# Equus caballus Heme-binding protein 1 (HEBP1)

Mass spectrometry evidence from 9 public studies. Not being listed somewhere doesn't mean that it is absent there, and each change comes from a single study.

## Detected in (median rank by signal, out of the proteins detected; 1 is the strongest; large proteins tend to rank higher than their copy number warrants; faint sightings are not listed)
dental pulp [no. 320 of 880 (1 study)]
common digital extensor tendon [no. 700 of 3800 (1 study)]
synovial fluid [no. 330 of 670 (1 study)]
superficial digital flexor tendon [no. 870 of 4600 (1 study)]
yolk sac fluid [no. 340 of 660 (1 study)]
deep digital flexor tendon [no. 990 of 3900 (1 study)]
right ventricle [no. 1300 of 4600 (1 study)]
right atrium [no. 1300 of 3900 (2 studies, 1300 to 1400)]
left atrium [no. 1400 of 3800 (2 studies, 1300 to 1500)]
left ventricle [no. 1400 of 3600 (2 studies, 1200 to 1700)]
myofibroblasts [no. 1400 of 3200 (1 study)]
endometrium [no. 1200 of 2000 (1 study)]
articular cartilage [no. 2000 of 3000 (1 study)]